## Sus scrofa SNRPB Small nuclear ribonucleoprotein-associated protein

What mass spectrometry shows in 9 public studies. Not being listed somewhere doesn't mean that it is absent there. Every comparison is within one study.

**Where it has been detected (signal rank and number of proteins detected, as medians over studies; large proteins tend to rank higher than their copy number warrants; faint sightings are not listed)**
  pancreatic ductal organoids	rank 500 of 8300 (1 study)
  pancreas	rank 690 of 6900 (1 study)
  granulosa cells	rank 610 of 3700 (2 studies, 480 to 750)
  endometrium	rank 1200 of 5100 (1 study)
  proximal colon	rank 1200 of 3500 (1 study)
  anterior pituitary cells	rank 2000 of 6400 (1 study)
  pituitary gland	rank 2200 of 6400 (1 study)
  jejunum	rank 1900 of 3500 (1 study)
  stomach pylorus	rank 2000 of 3000 (1 study)
  ileum	rank 2200 of 3300 (1 study)
  heart left ventricle	rank 2300 of 3500 (1 study)